## Xenopus laevis Fanconi anemia complementation group I transcript variant 1 (fanci)

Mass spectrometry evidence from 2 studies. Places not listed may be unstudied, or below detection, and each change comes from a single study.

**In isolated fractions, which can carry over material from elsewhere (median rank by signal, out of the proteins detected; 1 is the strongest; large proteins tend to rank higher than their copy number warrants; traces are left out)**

- egg extract, chromatin — no. 26 of 1100 (1 study)

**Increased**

- sperm chromatin re-isolated from Xenopus laevis egg extract; UV-C irradiated DNA vs untreated DNA: 7× (n=4)

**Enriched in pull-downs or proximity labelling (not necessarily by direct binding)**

- DNA-bead pull-downs from Xenopus laevis egg extract; DNA beads vs control: 5.6× (n=4)